== Polar metabolites in flag leaves of bread wheat cultivar Sonalika under control temperature, day 7 (negative-mode LC-MS) ==

Flag leaves of the bread wheat cultivar Sonalika were taken at anthesis from fully irrigated plants kept at 24 °C day and 18 °C night, at the 7-day point of a heat-stress experiment. Lyophilized tissue was extracted in methanol and aqueous ammonium acetate and analysed by reversed-phase LC-MS in negative ion mode, which favours acids and sugars.

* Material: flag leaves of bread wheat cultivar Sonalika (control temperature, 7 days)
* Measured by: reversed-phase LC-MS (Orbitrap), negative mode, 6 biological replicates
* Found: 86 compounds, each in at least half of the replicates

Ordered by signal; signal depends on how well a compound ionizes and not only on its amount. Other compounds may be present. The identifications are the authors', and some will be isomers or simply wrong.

1. Gluconic acid or Gulonolactone
2. Malic acid
3. Isocitric acid
4. Glucose or Fructose
5. Aspartic acid
6. Glyceric acid
7. Adenine
8. Hexose
9. Disaccharide
10. Uridine
11. Guanosine
12. Quinic acid
13. Glutamic acid
14. Pentose
15. Glutamine
16. N-Acetylglutamic acid
17. Glucaric acid
18. Malonic acid
19. Histidine
20. Pyroglutamic acid
21. Ascorbic acid
22. Cytidine
23. 2-Oxoglutaric acid
24. Arginine
25. Threonine or Homoserine
26. Shikimic acid
27. Tyrosine
28. Glucuronic acid or Glucuronolactone or Galacturonic acid
29. Asparagine
30. Tryptophan
31. Xanthurenic acid
32. Methyl beta-D-galactoside
33. Sarcosine or beta-Alanine
34. Inosine
35. Glutathione
36. Tartaric acid
37. Vanilloloside
38. 6-Hydroxycaproic acid
39. Methionine
40. Ferulic acid sulfate
41. Picolinic acid
42. 2-Phosphoglyceric acid
43. N-Acetylserine
44. Deoxyuridine
45. Glycolic acid
46. 4-Methyl-2-oxopentanoic acid
47. Allantoin
48. Guanine
49. 2,5-Dihydroxybenzoic acid
50. Serine
51. Valine
52. Deoxycytidine
53. 3-(2-Hydroxyphenyl)propanoic acid
54. 6-Phosphogluconic acid
55. Taurine
56. Isoleucine
57. Mannitol
58. Oxaloacetic acid
59. 3-(4-Hydroxyphenyl)lactic acid
60. 3-Hydroxyphenylacetic acid
61. Pyridoxal
62. 4-Guanidinobutanoic acid
63. N-Acetylglycine
64. NMN
65. Uric acid
66. 4-Coumaric acid
67. Hydroquinone
68. 1-Methyladenosine
69. ADP
70. Ferulic acid
71. N-Acetylaspartic acid
72. N-Methylglutamic acid
73. Proline
74. 2-Hydroxyisobutyric acid
75. Caffeic acid
76. 3-Methoxytyrosine
77. Dihydroorotic acid
78. Anthranilic acid
79. Cystathionine
80. Xanthine
81. 5-Hydroxytryptophan
82. Kynurenic acid
83. DOPA
84. S-Adenosylhomocysteine
85. LPE 16:0
86. Cyclic ADP-ribose

Organic acids lead, mainly citric, gluconic and malic acid, followed by glucose or fructose, aspartic acid and glyceric acid. The gluconic acid signal could include isomeric sugar acids, since names rest on mass and retention time.